== CXCL13 (C-X-C motif chemokine 13) in Homo sapiens [O43927] ==

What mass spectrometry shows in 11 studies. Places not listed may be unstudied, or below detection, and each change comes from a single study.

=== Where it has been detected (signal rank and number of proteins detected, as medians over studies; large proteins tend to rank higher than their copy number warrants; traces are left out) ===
* gastric tumor tissue immune cells; rank 30 of 1600 (1 study)
* gastric tumor stroma; rank 710 of 1500 (1 study)
* spleen; rank 1200 of 3200 (1 study)
* HepaRG cells; rank 1400 of 2200 (1 study)
* tonsil; rank 2300 of 5000 (1 study)
* lung; rank 3300 of 8800 (1 study)
* lung tumor; rank 3300 of 6600 (3 studies, 1700 to 4700)
* head and neck squamous cell carcinoma tumor; rank 6000 of 9200 (1 study)

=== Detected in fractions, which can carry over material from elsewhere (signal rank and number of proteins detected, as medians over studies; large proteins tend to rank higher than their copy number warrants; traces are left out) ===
* HepaRG cells, culture medium; rank 71 of 260 (1 study)

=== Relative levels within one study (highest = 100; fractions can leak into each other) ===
* gastric tumor tissue immune cells 100, gastric tumor stroma 4, gastric tumor tissue 1

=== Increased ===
* idiopathic pulmonary fibrosis scaffold vs healthy scaffold — decellularized lung scaffolds (pre-existing proteins) repopulated with healthy primary human lung fibroblasts — quantified only in IPF scaffold (n=12)

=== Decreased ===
* 5 µM tebufenpyrad (24 h) vs DMSO solvent control — culture medium of differentiated human HepaRG cells — 14-fold (n=3)
* 10 µM tebufenpyrad (24 h) vs DMSO solvent control — culture medium of differentiated human HepaRG cells — 15-fold (n=3)
* 10 µM tebufenpyrad vs DMSO solvent control, 24 h — culture medium of differentiated human HepaRG cells — 3.4-fold (n=3)